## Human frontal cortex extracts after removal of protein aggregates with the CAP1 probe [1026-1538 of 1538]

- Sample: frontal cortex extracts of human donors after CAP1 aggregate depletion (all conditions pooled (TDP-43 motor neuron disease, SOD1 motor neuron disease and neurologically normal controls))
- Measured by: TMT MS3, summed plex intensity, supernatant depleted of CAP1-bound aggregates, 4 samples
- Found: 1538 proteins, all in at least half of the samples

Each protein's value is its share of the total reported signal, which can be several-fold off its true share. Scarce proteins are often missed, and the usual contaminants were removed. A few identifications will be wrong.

SLC25A5 [P05141]: 23 ppm; RPS5 [P46782]: 23 ppm; RTCB [Q9Y3I0]: 23 ppm; PRXL2A [Q9BRX8]: 23 ppm; RPS10/RPS10P5 [P46783]: 23 ppm; APLP1 [P51693]: 23 ppm; PCP4L1 [A6NKN8]: 23 ppm; PCYOX1 [Q9UHG3]: 23 ppm; SLC25A12 [O75746]: 23 ppm; PFKL [P17858]: 22 ppm; MATR3 [P43243]: 22 ppm; MAP2K4 [P45985]: 22 ppm; KHSRP [Q92945]: 22 ppm; AP1M1 [Q9BXS5]: 22 ppm; SBDS [Q9Y3A5]: 21 ppm; ITIH4 [Q14624]: 21 ppm; SLC4A10/SLC4A8 [Q6U841]: 21 ppm; CUL3 [Q13618]: 21 ppm; FAHD2A/FAHD2B [Q96GK7]: 21 ppm; SCAMP1 [O15126]: 21 ppm; ATP5PF [P18859]: 21 ppm; DIABLO [Q9NR28]: 21 ppm; RGS7 [P49802]: 21 ppm; PRPSAP1 [Q14558]: 21 ppm, seen in 3 of 4; RPS2 [P15880]: 21 ppm; HDHD3 [Q9BSH5]: 21 ppm; TRA2B [P62995]: 21 ppm; MPST [P25325]: 21 ppm; ELAVL1 [Q15717]: 21 ppm.
DBNL [Q9UJU6]: 21 ppm; ENDOD1 [O94919]: 21 ppm; NIPSNAP3A [Q9UFN0]: 21 ppm; SMAP1 [Q8IYB5]: 21 ppm; DNAJA1 [P31689]: 21 ppm; MAOA [P21397]: 21 ppm, seen in 3 of 4; MTCH2 [Q9Y6C9]: 21 ppm; OPALIN [Q96PE5]: 20 ppm; ZC2HC1A [Q96GY0]: 20 ppm; PACSIN2 [Q9UNF0]: 20 ppm; PHB2 [Q99623]: 20 ppm; PRKACB [P22694]: 20 ppm; PSMB6 [P28072]: 20 ppm; TPRG1L [Q5T0D9]: 20 ppm; ACADM [P11310]: 20 ppm; TXNDC12 [O95881]: 20 ppm; MACROD1 [Q9BQ69]: 20 ppm; PCP4 [P48539]: 20 ppm; FN3KRP [Q9HA64]: 20 ppm; AASDHPPT [Q9NRN7]: 20 ppm; CPLX1 [O14810]: 20 ppm; GAS7 [O60861]: 20 ppm; ACADSB [P45954]: 19 ppm; EIF3A [Q14152]: 19 ppm; ISCU [Q9H1K1]: 19 ppm; KYAT3 [Q6YP21]: 19 ppm; PDE2A [O00408]: 19 ppm; DYNC1I2 [Q13409]: 19 ppm; LRPPRC [P42704]: 19 ppm.
DNM3 [Q9UQ16]: 19 ppm; AAK1 [Q2M2I8]: 19 ppm; MGLL [Q99685]: 19 ppm; ITSN1/ITSN2 [Q15811]: 19 ppm; EVL [Q9UI08]: 18 ppm; ATP2A2 [P16615]: 18 ppm; ATOX1 [O00244]: 18 ppm; PPME1 [Q9Y570]: 18 ppm; HSDL2 [Q6YN16]: 18 ppm; TKFC [Q3LXA3]: 18 ppm; MYEF2 [Q9P2K5]: 18 ppm; WASL [O00401]: 18 ppm; TTR [P02766]: 18 ppm; HNRNPM [P52272]: 18 ppm; CASK [O14936]: 18 ppm; ATP8A1 [Q9Y2Q0]: 17 ppm; HEXB [P07686]: 17 ppm; NECTIN1 [Q15223]: 17 ppm; DCTN4 [Q9UJW0]: 17 ppm; MMUT [P22033]: 17 ppm; FGF1 [P05230]: 17 ppm; IDH3G [P51553]: 17 ppm, seen in 3 of 4; RPL31 [P62899]: 17 ppm; BANF1 [O75531]: 17 ppm; AP3D1 [O14617]: 17 ppm; PCDH1 [Q08174]: 17 ppm; AIFM1 [O95831]: 17 ppm; NFS1 [Q9Y697]: 17 ppm, seen in 3 of 4; PRELP [P51888]: 17 ppm.
NQO1 [P15559]: 17 ppm; PDXP [Q96GD0]: 17 ppm; ME2 [P23368]: 17 ppm; FGF12/FGF14 [P61328]: 16 ppm; WIPF2 [Q8TF74]: 16 ppm; SYT7 [O43581]: 16 ppm; SERPINA3 [P01011]: 16 ppm, seen in 3 of 4; ELOB [Q15370]: 16 ppm; RAB35 [Q15286]: 16 ppm; KCTD12 [Q96CX2]: 16 ppm; APMAP [Q9HDC9]: 16 ppm; TFAM [Q00059]: 16 ppm; RAB1B/RAB1C [Q9H0U4]: 16 ppm, seen in 2 of 4; NT5DC3 [Q86UY8]: 16 ppm; ACADVL [P49748]: 16 ppm; SUGT1 [Q9Y2Z0]: 16 ppm; RAB18 [Q9NP72]: 16 ppm; SERPINB1/SERPINB8/SERPINB9/… [P30740]: 16 ppm; USP5 [P45974]: 16 ppm; DLG3 [Q92796]: 16 ppm; SRSF1 [Q07955]: 16 ppm; GNAS [P63092]: 16 ppm; COMT [P21964]: 16 ppm; ANXA3 [P12429]: 16 ppm; EIF5 [P55010]: 15 ppm; MAP7D2 [Q96T17]: 15 ppm; NDUFA2 [O43678]: 15 ppm; MVP [Q14764]: 15 ppm; RPL18 [Q07020]: 15 ppm.
GGA1/GGA2/GGA3 [Q9UJY5]: 15 ppm; ADK [P55263]: 15 ppm; BLMH [Q13867]: 15 ppm; EEF1D [P29692]: 15 ppm; IAH1 [Q2TAA2]: 15 ppm; ACADS [P16219]: 15 ppm; RAB8B [Q92930]: 15 ppm; PON2 [Q15165]: 15 ppm; COPS3 [Q9UNS2]: 15 ppm; PGM3 [O95394]: 15 ppm; HPCAL4 [Q9UM19]: 15 ppm; NDUFS8 [O00217]: 15 ppm; PLIN3 [O60664]: 15 ppm; PCCB [P05166]: 15 ppm; SEC14L2 [O76054]: 15 ppm; NPTXR [O95502]: 15 ppm; FLOT1 [O75955]: 15 ppm; NFU1 [Q9UMS0]: 15 ppm; NDUFA10 [O95299]: 14 ppm; NIPSNAP1 [Q9BPW8]: 14 ppm; TIMM10 [P62072]: 14 ppm; LETM1 [O95202]: 14 ppm; SLC1A4 [P43007]: 14 ppm, seen in 3 of 4; GSK3A [P49840]: 14 ppm; VARS1 [P26640]: 14 ppm, seen in 3 of 4; ISOC1 [Q96CN7]: 14 ppm; PARP1 [P09874]: 14 ppm; PPM1H [Q9ULR3]: 14 ppm; NDUFS3 [O75489]: 14 ppm.
MACF1 [Q9UPN3]: 14 ppm; ACAA1 [P09110]: 14 ppm; RAB8A [P61006]: 13 ppm, seen in 3 of 4; CLIC1 [O00299]: 13 ppm; CD99L2 [Q8TCZ2]: 13 ppm; ROCK2 [O75116]: 13 ppm; LRPAP1 [P30533]: 13 ppm; RPS13 [P62277]: 13 ppm; NEO1 [Q92859]: 13 ppm; PPM1A [P35813]: 13 ppm; ACTR3B/ACTR3C [Q9P1U1]: 13 ppm; PABPC4 [Q13310]: 13 ppm; RPA3 [P35244]: 13 ppm; CELF2 [O95319]: 13 ppm; HNRNPR [O43390]: 13 ppm; DST [Q03001]: 13 ppm; NDUFA5 [Q16718]: 13 ppm; SEC22B [O75396]: 13 ppm, seen in 3 of 4; CAPN2 [P17655]: 13 ppm, seen in 3 of 4; PSMC3 [P17980]: 13 ppm; VPS26B [Q4G0F5]: 12 ppm; CAMK2B [Q13554]: 12 ppm; H1-0 [P07305]: 12 ppm; DHX9 [Q08211]: 12 ppm; HNMT [P50135]: 12 ppm; PHF24 [Q9UPV7]: 12 ppm, seen in 3 of 4; MRAS [O14807]: 12 ppm; PRXL2B [Q8TBF2]: 12 ppm; IGHM [P01871]: 12 ppm.
NDUFA12 [Q9UI09]: 12 ppm; THYN1 [Q9P016]: 12 ppm; HSD17B12 [Q53GQ0]: 12 ppm; CSNK2B [P67870]: 12 ppm, seen in 3 of 4; IST1 [P53990]: 12 ppm; PCYT2 [Q99447]: 12 ppm; SLC12A5 [Q9H2X9]: 12 ppm; BCL2L13 [Q9BXK5]: 12 ppm, seen in 3 of 4; PCDH9 [Q9HC56]: 12 ppm; EIF4G1 [Q04637]: 12 ppm; PLXNA4 [Q9HCM2]: 12 ppm; VPS25 [Q9BRG1]: 12 ppm; LGALS3BP [Q08380]: 11 ppm; ACP1 [P24666]: 11 ppm; PSMD2 [Q13200]: 11 ppm; CAB39L [Q9H9S4]: 11 ppm; ARMT1 [Q9H993]: 11 ppm; RPS11 [P62280]: 11 ppm; TARS1 [P26639]: 11 ppm; BTBD8 [Q5XKL5]: 11 ppm; PDXK [O00764]: 11 ppm; PPP1R12A [O14974]: 11 ppm; KIF21A [Q7Z4S6]: 11 ppm, seen in 3 of 4; UBE2I [P63279]: 11 ppm; HPX [P02790]: 11 ppm; PSMD10 [O75832]: 11 ppm; U2AF2 [P26368]: 11 ppm; DDX6 [P26196]: 11 ppm; PCSK1 [P29120]: 11 ppm.
PACS1 [Q6VY07]: 11 ppm; PLPBP [O94903]: 11 ppm; USO1 [O60763]: 11 ppm; PPP3CB [P16298]: 11 ppm; BCAT1 [P54687]: 11 ppm; NDUFA9 [Q16795]: 11 ppm; RPS7 [P62081]: 11 ppm; THOP1 [P52888]: 11 ppm; PDK2 [Q15119]: 11 ppm; PGP [A6NDG6]: 11 ppm; HP1BP3 [Q5SSJ5]: 11 ppm; GPC1 [P35052]: 10 ppm; GNB4 [Q9HAV0]: 10 ppm; SNX6 [Q9UNH7]: 10 ppm; RO60 [P10155]: 10 ppm, seen in 3 of 4; GAD2 [Q05329]: 10 ppm; EPRS1 [P07814]: 10 ppm; GCLC [P48506]: 10 ppm; ADAM22 [Q9P0K1]: 10 ppm; HSD17B10 [Q99714]: 10 ppm; IRGQ [Q8WZA9]: 9.9 ppm; RPL13A [P40429]: 9.9 ppm, seen in 3 of 4; EIF3B [P55884]: 9.9 ppm; DIP2B/DIP2A [Q9P265]: 9.9 ppm; CYRIA [Q9H0Q0]: 9.8 ppm; GCSH [P23434]: 9.8 ppm; ARHGEF7 [Q14155]: 9.7 ppm; CUL4B [Q13620]: 9.7 ppm; APPL1 [Q9UKG1]: 9.6 ppm.
XPNPEP1 [Q9NQW7]: 9.5 ppm; COX7A2 [P14406]: 9.4 ppm; CNTFR [P26992]: 9.3 ppm; MYCBP2 [O75592]: 9.3 ppm; ARL8A [Q96BM9]: 9.3 ppm; VAMP1 [P23763]: 9.2 ppm; EWSR1 [Q01844]: 9.2 ppm; UBQLN2 [Q9UHD9]: 9.1 ppm; PPP2R5E [Q16537]: 9.1 ppm; PSMD13 [Q9UNM6]: 9 ppm; RPS19 [P39019]: 9 ppm; HNRNPAB [Q99729]: 9 ppm; SH3GLB1 [Q9Y371]: 8.8 ppm; COPS5 [Q92905]: 8.8 ppm; PAFAH1B3 [Q15102]: 8.8 ppm; CHGB [P05060]: 8.8 ppm; HACD3 [Q9P035]: 8.8 ppm; CPT2 [P23786]: 8.7 ppm; TRAP1 [Q12931]: 8.7 ppm, seen in 3 of 4; GPHN [Q9NQX3]: 8.6 ppm; RPS8 [P62241]: 8.5 ppm; MAP7D1 [Q3KQU3]: 8.4 ppm; PDE1A [P54750]: 8.4 ppm; PSMD11 [O00231]: 8.3 ppm; PRPSAP2 [O60256]: 8.3 ppm; UGGT1 [Q9NYU2]: 8.3 ppm; CYB5R1 [Q9UHQ9]: 8.1 ppm; PFAS [O15067]: 8.1 ppm; PMPCA [Q10713]: 8.1 ppm, seen in 3 of 4.
SARS2 [Q9NP81]: 8.1 ppm; ATP6V0C [P27449]: 8 ppm, seen in 3 of 4; ATXN10 [Q9UBB4]: 8 ppm; NDUFA7 [O95182]: 8 ppm; FMNL2 [Q96PY5]: 7.9 ppm; TGM2 [P21980]: 7.9 ppm; MECR [Q9BV79]: 7.8 ppm, seen in 3 of 4; RPL11 [P62913]: 7.8 ppm; CRYZL1 [O95825]: 7.8 ppm; GATD1 [Q8NB37]: 7.7 ppm; GMPS [P49915]: 7.7 ppm; BTF3 [P20290]: 7.7 ppm, seen in 3 of 4; GCA [P28676]: 7.7 ppm; RPS20 [P60866]: 7.5 ppm, seen in 3 of 4; RPL24 [P83731]: 7.5 ppm, seen in 3 of 4; SPP1 [P10451]: 7.4 ppm; H1-2 [P16403]: 7.4 ppm; PLCD1 [P51178]: 7.3 ppm; SERPINI1 [Q99574]: 7.3 ppm; NCEH1 [Q6PIU2]: 7.3 ppm; CFB [P00751]: 7.2 ppm, seen in 3 of 4; LRG1 [P02750]: 7.2 ppm; CAMKV [Q8NCB2]: 7.2 ppm; ABLIM2/ABLIM3 [Q6H8Q1]: 7.2 ppm; ARHGDIB [P52566]: 7.1 ppm; SAA1/SAA2 [P0DJI8]: 7.1 ppm, seen in 3 of 4; PC [P11498]: 7.1 ppm; KPNA4/KPNA3 [O00629]: 7 ppm, seen in 2 of 4; APRT [P07741]: 7 ppm.
SNX1 [Q13596]: 6.9 ppm, seen in 3 of 4; TST [Q16762]: 6.8 ppm; DHRS4 [Q9BTZ2]: 6.8 ppm; AP3S1 [Q92572]: 6.8 ppm; AGFG1 [P52594]: 6.8 ppm; AFG3L2 [Q9Y4W6]: 6.7 ppm; DNAJB2 [P25686]: 6.7 ppm; TPM2 [P07951]: 6.7 ppm; PAM [P19021]: 6.6 ppm; SCARB2 [Q14108]: 6.6 ppm; TXNDC5 [Q8NBS9]: 6.6 ppm; CYTH1/CYTH2/CYTH3 [Q15438]: 6.6 ppm; KIF5B [P33176]: 6.4 ppm, seen in 2 of 4; PICALM [Q13492]: 6.4 ppm; COX7C [P15954]: 6.3 ppm, seen in 3 of 4; NT5C2 [P49902]: 6.3 ppm; ECI2 [O75521]: 6.2 ppm; SCLY [Q96I15]: 6.2 ppm; RARS1 [P54136]: 6.2 ppm, seen in 3 of 4; PRKCG [P05129]: 6.2 ppm; FNTA [P49354]: 6.1 ppm; FNBP1 [Q96RU3]: 6 ppm, seen in 3 of 4; USP7 [Q93009]: 6 ppm; ISOC2 [Q96AB3]: 6 ppm; RPS14 [P62263]: 5.9 ppm, seen in 2 of 4; SNRPD2 [P62316]: 5.9 ppm; MAT2B [Q9NZL9]: 5.9 ppm; CBX3 [Q13185]: 5.8 ppm; XPO1 [O14980]: 5.8 ppm, seen in 3 of 4.
NTRK2 [Q16620]: 5.8 ppm; GDAP1L1 [Q96MZ0]: 5.8 ppm, seen in 3 of 4; ATP2B3 [Q16720]: 5.7 ppm; RPL23 [P62829]: 5.7 ppm; GSK3B [P49841]: 5.7 ppm; ACSL6 [Q9UKU0]: 5.7 ppm; PPP2R5D [Q14738]: 5.6 ppm; EIF4E [P06730]: 5.6 ppm; HEXA [P06865]: 5.4 ppm; CUL5 [Q93034]: 5.4 ppm; NAMPT [P43490]: 5.4 ppm; UBE2A/UBE2B [P49459]: 5.4 ppm; ATP5MG [O75964]: 5.3 ppm, seen in 3 of 4; TMX4 [Q9H1E5]: 5.3 ppm; LINGO1 [Q96FE5]: 5.3 ppm; LMNB2 [Q03252]: 5.3 ppm; ADAM23 [O75077]: 5.3 ppm; GNAZ [P19086]: 5.3 ppm; TNPO1/TNPO2 [Q92973]: 5.3 ppm; BCKDHB [P21953]: 5.2 ppm; DUSP3 [P51452]: 5.2 ppm, seen in 3 of 4; EIF3F [O00303]: 5.2 ppm; PDLIM5 [Q96HC4]: 5.1 ppm, seen in 3 of 4; CAMK1D/CAMK1 [Q8IU85]: 5.1 ppm, seen in 3 of 4; RPS3A [P61247]: 5 ppm; LANCL2 [Q9NS86]: 5 ppm; LGI1 [O95970]: 5 ppm; KHDRBS3 [O75525]: 5 ppm, seen in 3 of 4; DNPEP [Q9ULA0]: 5 ppm, seen in 3 of 4.
AIMP1 [Q12904]: 5 ppm; HUWE1 [Q7Z6Z7]: 4.9 ppm; OGN [P20774]: 4.8 ppm, seen in 3 of 4; PTK2B [Q14289]: 4.8 ppm, seen in 3 of 4; AP3B2 [Q13367]: 4.8 ppm; RAB21 [Q9UL25]: 4.8 ppm, seen in 3 of 4; SORBS1 [Q9BX66]: 4.8 ppm, seen in 3 of 4; HMGN1 [P05114]: 4.7 ppm; CACNB4/CACNB1/CACNB2 [O00305]: 4.7 ppm; SLC44A2 [Q8IWA5]: 4.6 ppm, seen in 3 of 4; VTA1 [Q9NP79]: 4.6 ppm; TPR [P12270]: 4.6 ppm; GNA11 [P29992]: 4.4 ppm; RMDN1 [Q96DB5]: 4.4 ppm; ABLIM1 [O14639]: 4.4 ppm, seen in 3 of 4; SAFB [Q15424]: 4.4 ppm; GAMT [Q14353]: 4.3 ppm; C11orf68 [Q9H3H3]: 4.3 ppm; RPL38 [P63173]: 4.3 ppm; RPL32 [P62910]: 4.3 ppm, seen in 3 of 4; A1BG [P04217]: 4.2 ppm, seen in 3 of 4; SLC6A17 [Q9H1V8]: 4.2 ppm, seen in 3 of 4; DHX15 [O43143]: 4.1 ppm; PAK2 [Q13177]: 4.1 ppm, seen in 3 of 4; PSMD1 [Q99460]: 4.1 ppm; SLC25A22 [Q9H936]: 4.1 ppm, seen in 3 of 4; LSM8 [O95777]: 4 ppm, seen in 3 of 4; ARL6IP5 [O75915]: 3.9 ppm; ARHGAP26 [Q9UNA1]: 3.9 ppm, seen in 2 of 4.
GFM1 [Q96RP9]: 3.9 ppm, seen in 3 of 4; RPL17 [P18621]: 3.8 ppm, seen in 3 of 4; TSPAN8 [P19075]: 3.8 ppm, seen in 3 of 4; APOA2 [P02652]: 3.7 ppm, seen in 2 of 4; PSMD7 [P51665]: 3.7 ppm, seen in 2 of 4; SUMF2 [Q8NBJ7]: 3.7 ppm; RPS4X/RPS4Y1/RPS4Y2 [P62701]: 3.7 ppm, seen in 3 of 4; CP [P00450]: 3.7 ppm; LCP1 [P13796]: 3.6 ppm, seen in 3 of 4; ARL6IP1 [Q15041]: 3.6 ppm, seen in 2 of 4; DPP3 [Q9NY33]: 3.5 ppm; LRRC47 [Q8N1G4]: 3.5 ppm, seen in 3 of 4; DMXL2 [Q8TDJ6]: 3.4 ppm, seen in 3 of 4; PTP4A2/PTP4A1 [Q12974]: 3.4 ppm, seen in 2 of 4; MECP2 [P51608]: 3.4 ppm; LZTFL1 [Q9NQ48]: 3.4 ppm, seen in 3 of 4; COQ9 [O75208]: 3.4 ppm; SF3B3 [Q15393]: 3.3 ppm; MTCL3 [Q5TF21]: 3.3 ppm; LSM12 [Q3MHD2]: 3.3 ppm; PSME2 [Q9UL46]: 3.2 ppm; PLCXD3 [Q63HM9]: 3.2 ppm, seen in 3 of 4; COL1A1 [P02452]: 3.1 ppm, seen in 3 of 4; SLC25A11 [Q02978]: 3.1 ppm, seen in 3 of 4; OSBPL1A [Q9BXW6]: 3 ppm; SND1 [Q7KZF4]: 3 ppm, seen in 3 of 4; LARP1 [Q6PKG0]: 2.9 ppm; H1-10 [Q92522]: 2.9 ppm, seen in 2 of 4; CBX1 [P83916]: 2.9 ppm, seen in 3 of 4.
PAFAH1B1 [P43034]: 2.9 ppm; FECH [P22830]: 2.9 ppm; ECHDC1 [Q9NTX5]: 2.9 ppm; SPTB [P11277]: 2.8 ppm; RAB9A/RAB9B [P51151]: 2.8 ppm, seen in 3 of 4; SYNGAP1 [Q96PV0]: 2.8 ppm, seen in 3 of 4; SDR39U1 [Q9NRG7]: 2.7 ppm, seen in 3 of 4; BTF3L4 [Q96K17]: 2.7 ppm; RASAL1 [O95294]: 2.6 ppm; TARDBP [Q13148]: 2.6 ppm; VAC14 [Q08AM6]: 2.6 ppm, seen in 3 of 4; ASS1 [P00966]: 2.6 ppm, seen in 3 of 4; ACSS3 [Q9H6R3]: 2.6 ppm; PIN4 [Q9Y237]: 2.5 ppm; TMED2 [Q15363]: 2.5 ppm; SF3A3 [Q12874]: 2.5 ppm, seen in 2 of 4; ITFG1 [Q8TB96]: 2.5 ppm, seen in 3 of 4; MTHFD1 [P11586]: 2.5 ppm, seen in 3 of 4; SLIRP [Q9GZT3]: 2.5 ppm, seen in 3 of 4; EIF1AX/EIF1AY [P47813]: 2.5 ppm, seen in 3 of 4; SEC31A [O94979]: 2.5 ppm, seen in 2 of 4; LARS1 [Q9P2J5]: 2.5 ppm, seen in 3 of 4; ATP1B3 [P54709]: 2.5 ppm, seen in 3 of 4; RPS18 [P62269]: 2.5 ppm, seen in 3 of 4; PCNX2 [A6NKB5]: 2.4 ppm, seen in 3 of 4; UBA5 [Q9GZZ9]: 2.4 ppm, seen in 3 of 4; TIMM44 [O43615]: 2.4 ppm; TFRC [P02786]: 2.4 ppm, seen in 3 of 4; SRP14 [P37108]: 2.4 ppm, seen in 2 of 4.
FAM120A [Q9NZB2]: 2.3 ppm, seen in 2 of 4; CSE1L [P55060]: 2.3 ppm; WDR47 [O94967]: 2.3 ppm; WDR37 [Q9Y2I8]: 2.3 ppm; MARS1 [P56192]: 2.3 ppm; PSMC1 [P62191]: 2.2 ppm; ITPR1 [Q14643]: 2.2 ppm, seen in 3 of 4; PBXIP1 [Q96AQ6]: 2.2 ppm, seen in 2 of 4; ESYT2 [A0FGR8]: 2.1 ppm, seen in 2 of 4; AMER2 [Q8N7J2]: 2.1 ppm; ACTR1B [P42025]: 2 ppm, seen in 3 of 4; RPL14 [P50914]: 2 ppm; ABHD12 [Q8N2K0]: 2 ppm, seen in 2 of 4; SYNPR [Q8TBG9]: 1.9 ppm; HSPB8 [Q9UJY1]: 1.9 ppm, seen in 2 of 4; RALY [Q9UKM9]: 1.8 ppm, seen in 3 of 4; RUVBL1 [Q9Y265]: 1.8 ppm; MOB1A/MOB1B [Q9H8S9]: 1.8 ppm, seen in 2 of 4; DHRS7 [Q9Y394]: 1.8 ppm, seen in 3 of 4; ACTR10 [Q9NZ32]: 1.8 ppm, seen in 3 of 4; RPS9 [P46781]: 1.8 ppm, seen in 3 of 4; CDK5 [Q00535]: 1.7 ppm, seen in 2 of 4; CPSF6 [Q16630]: 1.7 ppm; PITPNB [P48739]: 1.7 ppm, seen in 3 of 4; NUDCD3 [Q8IVD9]: 1.7 ppm; OGFRL1 [Q5TC84]: 1.7 ppm; PDK3 [Q15120]: 1.6 ppm, seen in 2 of 4; H1-5 [P16401]: 1.6 ppm, seen in 3 of 4; MYO6 [Q9UM54]: 1.6 ppm, seen in 3 of 4.
RAP1GAP2 [Q684P5]: 1.6 ppm, seen in 3 of 4; FERMT2 [Q96AC1]: 1.6 ppm, seen in 2 of 4; PPP1R14A [Q96A00]: 1.6 ppm, seen in 3 of 4; BCAS2 [O75934]: 1.5 ppm, seen in 3 of 4; PIP4K2C [Q8TBX8]: 1.5 ppm; SMARCC1/SMARCC2 [Q92922]: 1.5 ppm, seen in 3 of 4; MAP1S [Q66K74]: 1.5 ppm; FUBP1 [Q96AE4]: 1.5 ppm, seen in 2 of 4; UBAP2L [Q14157]: 1.4 ppm, seen in 2 of 4; EPS15L1 [Q9UBC2]: 1.4 ppm, seen in 2 of 4; RPN1 [P04843]: 1.4 ppm, seen in 3 of 4; RBBP9 [O75884]: 1.4 ppm, seen in 2 of 4; SCFD1 [Q8WVM8]: 1.3 ppm, seen in 2 of 4; VPS13C [Q709C8]: 1.3 ppm; ITGB1 [P05556]: 1.3 ppm, seen in 2 of 4; MADD [Q8WXG6]: 1.3 ppm, seen in 3 of 4; PSMD3 [O43242]: 1.3 ppm, seen in 3 of 4; COPS6 [Q7L5N1]: 1.2 ppm, seen in 2 of 4; PSMD6 [Q15008]: 1.1 ppm, seen in 2 of 4; BCKDHA [P12694]: 1.1 ppm; PRKCB [P05771]: 1 ppm, seen in 3 of 4; SYNGR3 [O43761]: 0.96 ppm, seen in 2 of 4; TMX3 [Q96JJ7]: 0.95 ppm, seen in 2 of 4; SBF1 [O95248]: 0.95 ppm, seen in 2 of 4; MCCC2 [Q9HCC0]: 0.95 ppm, seen in 2 of 4; MT-ATP6 [P00846]: 0.95 ppm, seen in 2 of 4; ETFDH [Q16134]: 0.94 ppm, seen in 2 of 4; EIF3M [Q7L2H7]: 0.88 ppm, seen in 2 of 4; YKT6 [O15498]: 0.87 ppm, seen in 2 of 4.
TJP1 [Q07157]: 0.83 ppm, seen in 2 of 4; SRCIN1 [Q9C0H9]: 0.81 ppm, seen in 3 of 4; AP3M2/AP3M1 [P53677]: 0.8 ppm, seen in 2 of 4; GSTK1 [Q9Y2Q3]: 0.77 ppm, seen in 2 of 4; EIF2S3/EIF2S3B [P41091]: 0.74 ppm, seen in 2 of 4; GIT1/GIT2 [Q9Y2X7]: 0.73 ppm, seen in 2 of 4; STUB1 [Q9UNE7]: 0.71 ppm, seen in 2 of 4; ANKRD29 [Q8N6D5]: 0.68 ppm, seen in 2 of 4; CTNND2 [Q9UQB3]: 0.65 ppm, seen in 2 of 4; KIF1A [Q12756]: 0.64 ppm, seen in 2 of 4; COPA [P53621]: 0.58 ppm, seen in 2 of 4; ETF1 [P62495]: 0.58 ppm, seen in 2 of 4; RPS3 [P23396]: 0.57 ppm, seen in 2 of 4; SF3B2 [Q13435]: 0.53 ppm, seen in 2 of 4; SNX5 [Q9Y5X3]: 0.5 ppm, seen in 2 of 4; HYCC2 [Q8IXS8]: 0.42 ppm, seen in 2 of 4; NLGN2/NLGN1 [Q8NFZ4]: 0.4 ppm, seen in 2 of 4; NUMA1 [Q14980]: 0.34 ppm, seen in 2 of 4; OSBP [P22059]: 0.28 ppm, seen in 2 of 4; PRR36 [Q9H6K5]: 0.21 ppm, seen in 2 of 4.